== N-Formylglycinamide ribonucleotide ==

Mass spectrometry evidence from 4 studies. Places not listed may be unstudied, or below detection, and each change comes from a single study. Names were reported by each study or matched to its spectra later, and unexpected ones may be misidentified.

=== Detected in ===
- larva (Danio rerio)	1 study
- skeletal muscle (Mus musculus)	1 study
- soft tissue sarcoma (Mus musculus)	1 study
- liver (Mus musculus)	1 study
- bone marrow-derived macrophages (Mus musculus)	1 study

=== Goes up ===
- bone marrow-derived macrophages from mice, cultured with L929-conditioned medium; LPS priming and ATP stimulation vs untreated: 11× (n=4)
- bone marrow-derived macrophages from mice, cultured with L929-conditioned medium; JX06 vs no JX06, both LPS-primed and ATP-stimulated: 2× (n=4)